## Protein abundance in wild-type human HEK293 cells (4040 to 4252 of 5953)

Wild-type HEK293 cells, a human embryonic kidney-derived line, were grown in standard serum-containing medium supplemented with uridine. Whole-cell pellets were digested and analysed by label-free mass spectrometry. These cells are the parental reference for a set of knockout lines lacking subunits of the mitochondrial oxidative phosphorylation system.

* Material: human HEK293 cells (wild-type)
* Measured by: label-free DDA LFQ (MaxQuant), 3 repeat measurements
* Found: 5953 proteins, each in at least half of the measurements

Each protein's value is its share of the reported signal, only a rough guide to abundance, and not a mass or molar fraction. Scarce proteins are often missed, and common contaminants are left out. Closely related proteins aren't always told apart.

| Symbol | Accession | Protein | Share (ppm) | Seen in |
| --- | --- | --- | --- | --- |
| MAPK9 | P45984 | Mitogen-activated protein kinase 9 | 19 | 3/3 |
| XRN1 | Q8IZH2 | 5'-3' exoribonuclease 1 | 19 | 3/3 |
| MYO18A | Q92614 | Unconventional myosin-XVIIIa | 19 | 3/3 |
| LSM14B | Q9BX40 | Protein LSM14 homolog B | 19 | 3/3 |
| ELAVL2/ELAVL4 | Q12926 | ELAV-like protein 2 | 19 | 3/3 |
| ISCA2 | Q86U28 | Iron-sulfur cluster assembly 2 homolog, mitochondrial | 19 | 3/3 |
| SNX4 | O95219 | Sorting nexin-4 | 19 | 3/3 |
| CHMP7 | Q8WUX9 | Charged multivesicular body protein 7 | 19 | 3/3 |
| CRLF3 | Q8IUI8 | Cytokine receptor-like factor 3 | 19 | 3/3 |
| TRMT5 | Q32P41 | tRNA (guanine(37)-N(1))-methyltransferase | 19 | 3/3 |
| FAM20B | O75063 | Glycosaminoglycan xylosylkinase | 19 | 3/3 |
| RNF114 | Q9Y508 | E3 ubiquitin-protein ligase RNF114 | 19 | 3/3 |
| C1D | Q13901 | Nuclear nucleic acid-binding protein C1D | 19 | 2/3 |
| CNOT7 | Q9UIV1 | CCR4-NOT transcription complex subunit 7 | 19 | 3/3 |
| CHEK2 | O96017 | Serine/threonine-protein kinase Chk2 | 19 | 3/3 |
| USP24 | Q9UPU5 | Ubiquitin carboxyl-terminal hydrolase 24 | 19 | 3/3 |
| KIAA0319L | Q8IZA0 | Dyslexia-associated protein KIAA0319-like protein | 19 | 3/3 |
| FAM107B | Q9H098 | Protein FAM107B | 19 | 3/3 |
| RBM4B | Q9BQ04 | RNA-binding protein 4B | 19 | 3/3 |
| SHOC2 | Q9UQ13 | Leucine-rich repeat protein SHOC-2 | 19 | 3/3 |
| NUDT12 | Q9BQG2 | NAD-capped RNA hydrolase NUDT12 | 19 | 3/3 |
| RAVER2 | Q9HCJ3 | Ribonucleoprotein PTB-binding 2 | 19 | 3/3 |
| FCHO2 | Q0JRZ9 | F-BAR domain only protein 2 | 19 | 3/3 |
| AHCYL2 | Q96HN2 | Adenosylhomocysteinase 3 | 19 | 3/3 |
| MFN1 | Q8IWA4 | Mitofusin-1 | 19 | 3/3 |
| LZTFL1 | Q9NQ48 | Leucine zipper transcription factor-like protein 1 | 19 | 3/3 |
| DAXX | Q9UER7 | Death domain-associated protein 6 | 19 | 3/3 |
| ATG9A | Q7Z3C6 | Autophagy-related protein 9A | 19 | 3/3 |
| EI24 | O14681 | Etoposide-induced protein 2.4 homolog | 19 | 3/3 |
| ZNF24 | P17028 | Zinc finger protein 24 | 19 | 3/3 |
| TTK | P33981 | Dual specificity protein kinase TTK | 19 | 3/3 |
| NCAPH2 | Q6IBW4 | Condensin-2 complex subunit H2 | 19 | 3/3 |
| NR2C2AP | Q86WQ0 | Nuclear receptor 2C2-associated protein | 19 | 3/3 |
| SCRN2 | Q96FV2 | Secernin-2 | 19 | 3/3 |
| FADS1 | O60427 | Acyl-CoA (8-3)-desaturase | 19 | 3/3 |
| DNAJC21 | Q5F1R6 | DnaJ homolog subfamily C member 21 | 19 | 3/3 |
| VPS53 | Q5VIR6 | Vacuolar protein sorting-associated protein 53 homolog | 19 | 3/3 |
| HTT | P42858 | Huntingtin | 19 | 3/3 |
| JUND | P17535 | Transcription factor JunD | 19 | 3/3 |
| RABIF | P47224 | Guanine nucleotide exchange factor MSS4 | 19 | 2/3 |
| SKI | P12755 | Ski oncogene | 19 | 3/3 |
| MGAT2 | Q10469 | Alpha-1,6-mannosyl-glycoprotein 2-beta-N-acetylglucosaminyltransferase | 19 | 3/3 |
| DDB2 | Q92466 | DNA damage-binding protein 2 | 19 | 3/3 |
| TIPIN | Q9BVW5 | TIMELESS-interacting protein | 19 | 3/3 |
| HAUS1 | Q96CS2 | HAUS augmin-like complex subunit 1 | 19 | 3/3 |
| NOTCH2 | Q04721 | Neurogenic locus notch homolog protein 2 | 19 | 3/3 |
| NCAPD3 | P42695 | Condensin-2 complex subunit D3 | 19 | 3/3 |
| MICA | Q29983 | MHC class I polypeptide-related sequence A | 18 | 3/3 |
| TFAP2A | P05549 | Transcription factor AP-2-alpha | 18 | 3/3 |
| NSMCE1 | Q8WV22 | Non-structural maintenance of chromosomes element 1 homolog | 18 | 3/3 |
| ERC1 | Q8IUD2 | ELKS/Rab6-interacting/CAST family member 1 | 18 | 3/3 |
| ENDOD1 | O94919 | Endonuclease domain-containing 1 protein | 18 | 3/3 |
| QRICH1 | Q2TAL8 | Transcriptional regulator QRICH1 | 18 | 3/3 |
| ZZEF1 | O43149 | Zinc finger ZZ-type and EF-hand domain-containing protein 1 | 18 | 3/3 |
| BAIAP2L1 | Q9UHR4 | BAR/IMD domain-containing adapter protein 2-like 1 | 18 | 3/3 |
| CDCA3 | Q99618 | Cell division cycle-associated protein 3 | 18 | 3/3 |
| WLS | Q5T9L3 | Protein wntless homolog | 18 | 3/3 |
| CCNA2 | P20248 | Cyclin-A2 | 18 | 3/3 |
| RTCA | O00442 | RNA 3'-terminal phosphate cyclase | 18 | 3/3 |
| NSMCE4A | Q9NXX6 | Non-structural maintenance of chromosomes element 4 homolog A | 18 | 3/3 |
| LUZP1 | Q86V48 | Leucine zipper protein 1 | 18 | 3/3 |
| RABGAP1 | Q9Y3P9 | Rab GTPase-activating protein 1 | 18 | 3/3 |
| METTL3 | Q86U44 | N(6)-adenosine-methyltransferase catalytic subunit METTL3 | 18 | 3/3 |
| TBC1D10B | Q4KMP7 | TBC1 domain family member 10B | 18 | 3/3 |
| TRIM65 | Q6PJ69 | E3 ubiquitin-protein ligase TRIM65 | 18 | 3/3 |
| SYNGR1 | O43759 | Synaptogyrin-1 | 18 | 3/3 |
| PKMYT1 | Q99640 | Membrane-associated tyrosine- and threonine-specific cdc2-inhibitory kinase | 18 | 3/3 |
| SEC11C | Q9BY50 | Signal peptidase complex catalytic subunit SEC11C | 18 | 3/3 |
| MOCS2 | O96007 | Molybdopterin synthase catalytic subunit | 18 | 3/3 |
| RNF149 | Q8NC42 | E3 ubiquitin-protein ligase RNF149 | 18 | 3/3 |
| RPS6KA1 | Q15418 | Ribosomal protein S6 kinase alpha-1 | 18 | 3/3 |
| MARK2 | Q7KZI7 | Serine/threonine-protein kinase MARK2 | 18 | 3/3 |
| PATL1 | Q86TB9 | Protein PAT1 homolog 1 | 18 | 3/3 |
| RIOK2 | Q9BVS4 | Serine/threonine-protein kinase RIO2 | 18 | 3/3 |
| NUF2 | Q9BZD4 | Kinetochore protein Nuf2 | 18 | 3/3 |
| FAIM | Q9NVQ4 | Fas apoptotic inhibitory molecule 1 | 18 | 3/3 |
| EIF1AD | Q8N9N8 | Probable RNA-binding protein EIF1AD | 18 | 3/3 |
| PI4KB | Q9UBF8 | Phosphatidylinositol 4-kinase beta | 18 | 3/3 |
| CTU1 | Q7Z7A3 | Cytoplasmic tRNA 2-thiolation protein 1 | 18 | 3/3 |
| CEMIP2 | Q9UHN6 | Cell surface hyaluronidase CEMIP2 | 18 | 3/3 |
| STX6 | O43752 | Syntaxin-6 | 18 | 3/3 |
| PIAS1 | O75925 | E3 SUMO-protein ligase PIAS1 | 18 | 3/3 |
| AMFR | Q9UKV5 | E3 ubiquitin-protein ligase AMFR | 18 | 3/3 |
| TMEM245 | Q9H330 | Transmembrane protein 245 | 18 | 3/3 |
| CPE | P16870 | Carboxypeptidase E | 18 | 3/3 |
| TTC3 | P53804 | E3 ubiquitin-protein ligase TTC3 | 18 | 2/3 |
| UBR2 | Q8IWV8 | E3 ubiquitin-protein ligase UBR2 | 18 | 3/3 |
| PHKA1 | P46020 | Phosphorylase b kinase regulatory subunit alpha, skeletal muscle isoform | 18 | 3/3 |
| SMIM8 | Q96KF7 | Small integral membrane protein 8 | 18 | 3/3 |
| MRPL35 | Q9NZE8 | Large ribosomal subunit protein bL35m | 18 | 3/3 |
| NACC1 | Q96RE7 | Nucleus accumbens-associated protein 1 | 18 | 3/3 |
| SURF2 | Q15527 | Surfeit locus protein 2 | 18 | 3/3 |
| USE1 | Q9NZ43 | Vesicle transport protein USE1 | 18 | 3/3 |
| COMTD1 | Q86VU5 | Catechol O-methyltransferase domain-containing protein 1 | 18 | 3/3 |
| NF1 | P21359 | Neurofibromin | 18 | 3/3 |
| UBE2B | P63146 | Ubiquitin-conjugating enzyme E2 B | 18 | 3/3 |
| FRG1 | Q14331 | Protein FRG1 | 18 | 3/3 |
| GDPGP1 | Q6ZNW5 | GDP-D-glucose phosphorylase 1 | 18 | 3/3 |
| SRXN1 | Q9BYN0 | Sulfiredoxin-1 | 18 | 3/3 |
| ACTR5 | Q9H9F9 | Actin-related protein 5 | 18 | 3/3 |
| TSSC4 | Q9Y5U2 | U5 small nuclear ribonucleoprotein TSSC4 | 18 | 3/3 |
| FOXK1 | P85037 | Forkhead box protein K1 | 18 | 3/3 |
| PTPN9 | P43378 | Tyrosine-protein phosphatase non-receptor type 9 | 18 | 3/3 |
| BCL7A | Q4VC05 | B-cell CLL/lymphoma 7 protein family member A | 18 | 2/3 |
| PPM1B | O75688 | Protein phosphatase 1B | 18 | 3/3 |
| PTDSS2 | Q9BVG9 | Phosphatidylserine synthase 2 | 18 | 3/3 |
| METTL13 | Q8N6R0 | eEF1A lysine and N-terminal methyltransferase | 18 | 3/3 |
| UBE3A | Q05086 | Ubiquitin-protein ligase E3A | 18 | 3/3 |
| SLC5A3 | P53794 | Sodium/myo-inositol cotransporter | 18 | 3/3 |
| BRAT1 | Q6PJG6 | Integrator complex assembly factor BRAT1 | 18 | 3/3 |
| ARHGAP18 | Q8N392 | Rho GTPase-activating protein 18 | 18 | 2/3 |
| MSI1 | O43347 | RNA-binding protein Musashi homolog 1 | 18 | 3/3 |
| TAP2 | Q03519 | Antigen peptide transporter 2 | 18 | 3/3 |
| KTI12 | Q96EK9 | Protein KTI12 homolog | 18 | 3/3 |
| PPP2R5E | Q16537 | Serine/threonine-protein phosphatase 2A 56 kDa regulatory subunit epsilon isoform | 18 | 3/3 |
| ZC3H8 | Q8N5P1 | Zinc finger CCCH domain-containing protein 8 | 18 | 3/3 |
| IFT88 | Q13099 | Intraflagellar transport protein 88 homolog | 18 | 2/3 |
| TXNDC15 | Q96J42 | Thioredoxin domain-containing protein 15 | 18 | 3/3 |
| PDE6D | O43924 | Retinal rod rhodopsin-sensitive cGMP 3',5'-cyclic phosphodiesterase subunit delta | 18 | 3/3 |
| L3MBTL3 | Q96JM7 | Lethal(3)malignant brain tumor-like protein 3 | 18 | 3/3 |
| COG5 | Q9UP83 | Conserved oligomeric Golgi complex subunit 5 | 18 | 3/3 |
| BRD7 | Q9NPI1 | Bromodomain-containing protein 7 | 18 | 3/3 |
| CUSTOS | Q96C57 | Protein CUSTOS | 18 | 3/3 |
| ATG4B | Q9Y4P1 | Cysteine protease ATG4B | 18 | 3/3 |
| MTMR1 | Q13613 | Phosphatidylinositol-3-phosphate phosphatase MTMR1 | 18 | 3/3 |
| EED | O75530 | Polycomb protein EED | 18 | 3/3 |
| SLC30A7 | Q8NEW0 | Zinc transporter 7 | 18 | 3/3 |
| PRRC2B | Q5JSZ5 | Protein PRRC2B | 18 | 3/3 |
| MAP4K5 | Q9Y4K4 | Mitogen-activated protein kinase kinase kinase kinase 5 | 18 | 3/3 |
| ITGB5 | P18084 | Integrin beta-5 | 18 | 3/3 |
| FAM169A | Q9Y6X4 | Soluble lamin-associated protein of 75 kDa | 18 | 3/3 |
| RABGGTB | P53611 | Geranylgeranyl transferase type-2 subunit beta | 18 | 3/3 |
| SMIM20 | Q8N5G0 | Small integral membrane protein 20 | 18 | 3/3 |
| MAN1A1 | P33908 | Mannosyl-oligosaccharide 1,2-alpha-mannosidase IA | 18 | 3/3 |
| KMT2B | Q9UMN6 | Histone-lysine N-methyltransferase 2B | 18 | 3/3 |
| SNIP1 | Q8TAD8 | Smad nuclear-interacting protein 1 | 18 | 3/3 |
| YBEY | P58557 | Endoribonuclease YbeY | 17 | 2/3 |
| SMYD5 | Q6GMV2 | Protein-lysine N-trimethyltransferase SMYD5 | 17 | 3/3 |
| CDC26 | Q8NHZ8 | Anaphase-promoting complex subunit CDC26 | 17 | 2/3 |
| ASS1 | P00966 | Argininosuccinate synthase | 17 | 3/3 |
| TBC1D9B | Q66K14 | TBC1 domain family member 9B | 17 | 3/3 |
| KIF20A | O95235 | Kinesin-like protein KIF20A | 17 | 3/3 |
| PARS2 | Q7L3T8 | Probable proline--tRNA ligase, mitochondrial | 17 | 3/3 |
| ZNF280C | Q8ND82 | Zinc finger protein 280C | 17 | 3/3 |
| DUS1L | Q6P1R4 | tRNA-dihydrouridine(16/17) synthase [NAD(P)(+)]-like | 17 | 3/3 |
| L1RE1 | Q9UN81 | LINE-1 retrotransposable element ORF1 protein | 17 | 3/3 |
| GNB1L | Q9BYB4 | Guanine nucleotide-binding protein subunit beta-like protein 1 | 17 | 3/3 |
| SLC33A1 | O00400 | Acetyl-coenzyme A transporter 1 | 17 | 3/3 |
| GAN | Q9H2C0 | Gigaxonin | 17 | 3/3 |
| CHPF | Q8IZ52 | Chondroitin sulfate synthase 2 | 17 | 3/3 |
| CASC3 | O15234 | Protein CASC3 | 17 | 3/3 |
| MUL1 | Q969V5 | Mitochondrial ubiquitin ligase activator of NFKB 1 | 17 | 3/3 |
| PPFIA1 | Q13136 | Liprin-alpha-1 | 17 | 3/3 |
| SRGAP2 | O75044 | SLIT-ROBO Rho GTPase-activating protein 2 | 17 | 3/3 |
| HAUS8 | Q9BT25 | HAUS augmin-like complex subunit 8 | 17 | 3/3 |
| PRORP | O15091 | Mitochondrial ribonuclease P catalytic subunit | 17 | 3/3 |
| BLOC1S3 | Q6QNY0 | Biogenesis of lysosome-related organelles complex 1 subunit 3 | 17 | 2/3 |
| TMEM70 | Q9BUB7 | Transmembrane protein 70, mitochondrial | 17 | 3/3 |
| SLC39A7 | Q92504 | Zinc transporter SLC39A7 | 17 | 3/3 |
| DUS3L | Q96G46 | tRNA-dihydrouridine(47) synthase [NAD(P)(+)]-like | 17 | 3/3 |
| SMIM26 | A0A096LP01 | Small integral membrane protein 26 | 17 | 3/3 |
| CRYZL1 | O95825 | Quinone oxidoreductase-like protein 1 | 17 | 3/3 |
| GTF2H2C/GTF2H2 | Q6P1K8 | General transcription factor IIH subunit 2-like protein | 17 | 3/3 |
| NSMCE2 | Q96MF7 | E3 SUMO-protein ligase NSE2 | 17 | 3/3 |
| FBXO22 | Q8NEZ5 | F-box only protein 22 | 17 | 3/3 |
| PPP4R1 | Q8TF05 | Serine/threonine-protein phosphatase 4 regulatory subunit 1 | 17 | 3/3 |
| TMEM50A | O95807 | Transmembrane protein 50A | 17 | 3/3 |
| WDR70 | Q9NW82 | WD repeat-containing protein 70 | 17 | 3/3 |
| MGRN1 | O60291 | E3 ubiquitin-protein ligase MGRN1 | 17 | 3/3 |
| IQSEC1 | Q6DN90 | IQ motif and SEC7 domain-containing protein 1 | 17 | 3/3 |
| OTULIN | Q96BN8 | Ubiquitin thioesterase otulin | 17 | 3/3 |
| ARHGAP8 | P85298 | Rho GTPase-activating protein 8 | 17 | 3/3 |
| IRF2BPL | Q9H1B7 | Probable E3 ubiquitin-protein ligase IRF2BPL | 17 | 3/3 |
| POLE4 | Q9NR33 | DNA polymerase epsilon subunit 4 | 17 | 2/3 |
| TEFM | Q96QE5 | Transcription elongation factor, mitochondrial | 17 | 3/3 |
| GMPR2 | Q9P2T1 | GMP reductase 2 | 17 | 3/3 |
| UGT8 | Q16880 | 2-hydroxyacylsphingosine 1-beta-galactosyltransferase | 17 | 3/3 |
| RFX1 | P22670 | MHC class II regulatory factor RFX1 | 17 | 3/3 |
| CDCA5 | Q96FF9 | Sororin | 17 | 3/3 |
| QRSL1 | Q9H0R6 | Glutamyl-tRNA(Gln) amidotransferase subunit A, mitochondrial | 17 | 3/3 |
| TMSB15C/TMSB15B/TMSB15A | P0DX04 | Thymosin beta-15C | 17 | 3/3 |
| CAMK2G | Q13555 | Calcium/calmodulin-dependent protein kinase type II subunit gamma | 17 | 3/3 |
| TAX1BP1 | Q86VP1 | Tax1-binding protein 1 | 17 | 3/3 |
| RAP2B | P61225 | Ras-related protein Rap-2b | 17 | 3/3 |
| SLC16A10 | Q8TF71 | Monocarboxylate transporter 10 | 17 | 2/3 |
| EIF4ENIF1 | Q9NRA8 | Eukaryotic translation initiation factor 4E transporter | 17 | 3/3 |
| SLC38A9 | Q8NBW4 | Neutral amino acid transporter 9 | 17 | 3/3 |
| THG1L | Q9NWX6 | Probable tRNA(His) guanylyltransferase | 17 | 3/3 |
| SUGP1 | Q8IWZ8 | SURP and G-patch domain-containing protein 1 | 17 | 3/3 |
| QPRT | Q15274 | Nicotinate-nucleotide pyrophosphorylase [carboxylating] | 17 | 3/3 |
| PXMP2 | Q9NR77 | Peroxisomal membrane protein 2 | 17 | 3/3 |
| MTF2 | Q9Y483 | Metal-response element-binding transcription factor 2 | 17 | 3/3 |
| SEC24B | O95487 | Protein transport protein Sec24B | 17 | 3/3 |
| PAIP2 | Q9BPZ3 | Polyadenylate-binding protein-interacting protein 2 | 17 | 2/3 |
| CUL4A | Q13619 | Cullin-4A | 17 | 3/3 |
| SPATS2L | Q9NUQ6 | SPATS2-like protein | 17 | 3/3 |
| TFB2M | Q9H5Q4 | Dimethyladenosine transferase 2, mitochondrial | 17 | 3/3 |
| ZC3H7B | Q9UGR2 | Zinc finger CCCH domain-containing protein 7B | 17 | 3/3 |
| TMEM87A | Q8NBN3 | Transmembrane protein 87A | 17 | 3/3 |
| SRSF8 | Q9BRL6 | Serine/arginine-rich splicing factor 8 | 17 | 3/3 |
| PEX3 | P56589 | Peroxisomal biogenesis factor 3 | 17 | 3/3 |
| LAMTOR2 | Q9Y2Q5 | Ragulator complex protein LAMTOR2 | 17 | 3/3 |
| SQLE | Q14534 | Squalene monooxygenase | 17 | 3/3 |
| VPS52 | Q8N1B4 | Vacuolar protein sorting-associated protein 52 homolog | 17 | 3/3 |
| OS9 | Q13438 | Protein OS-9 | 17 | 2/3 |
| GOLGA4 | Q13439 | Golgin subfamily A member 4 | 17 | 3/3 |
| MTFR1 | Q15390 | Mitochondrial fission regulator 1 | 17 | 3/3 |
| UBE4A | Q14139 | Ubiquitin conjugation factor E4 A | 17 | 3/3 |
| ZNF148 | Q9UQR1 | Zinc finger protein 148 | 17 | 3/3 |
| NAT14 | Q8WUY8 | Probable N-acetyltransferase 14 | 17 | 3/3 |
| ADA | P00813 | Adenosine deaminase | 17 | 3/3 |
| RPP38 | P78345 | Ribonuclease P protein subunit p38 | 17 | 3/3 |
| RTF2 | Q9BY42 | Replication termination factor 2 | 17 | 3/3 |